## TRARG1 (Trafficking regulator of GLUT4 1) in Homo sapiens

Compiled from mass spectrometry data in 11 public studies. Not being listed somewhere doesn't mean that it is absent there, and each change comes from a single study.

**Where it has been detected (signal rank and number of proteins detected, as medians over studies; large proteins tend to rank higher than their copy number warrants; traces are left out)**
subcutaneous adipose tissue  rank 840 of 3100 (4 studies, 570 to 1700)
visceral adipose tissue  rank 720 of 2300 (3 studies, 610 to 800)
thoracic aorta  rank 1900 of 6800 (1 study)
synovial membrane  rank 3500 of 7000 (1 study)

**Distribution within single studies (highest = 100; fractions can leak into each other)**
adipocytes 100, white adipose tissue 91, stromal vascular fraction 22

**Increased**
adipocytes differentiated in culture from stromal vascular fraction cells of human subcutaneous adipose tissue | rosiglitazone vs solvent control | quantified only in rosiglitazone (n=7)
visceral abdominal adipose tissue of adults | severe obesity vs non-obese controls | 2.2× (n=16)

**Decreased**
in vitro differentiated human SGBS adipocytes | 10 µM TCBPA vs DMSO (4 days) | 1.6× (n=4)
in vitro differentiated human SGBS adipocytes | rosiglitazone vs DMSO (8 days) | 2.4× (n=3)
in vitro differentiated human SGBS adipocytes | 10 µM TBBPS vs DMSO (8 days) | 1.9× (n=4)
in vitro differentiated human SGBS adipocytes | 10 µM TCBPS vs DMSO (8 days) | 1.6× (n=4)
full-thickness skin biopsies from leg wounds of healthy older adults | 7 days after wounding vs 1 day after wounding | 2.1× (n=14)

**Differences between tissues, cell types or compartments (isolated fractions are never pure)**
Homo sapiens | primary adipocytes vs stromal vascular fraction | 4.5× higher (n=7)
Homo sapiens | whole adipose tissue vs stromal vascular fraction | 4.3× higher (n=7)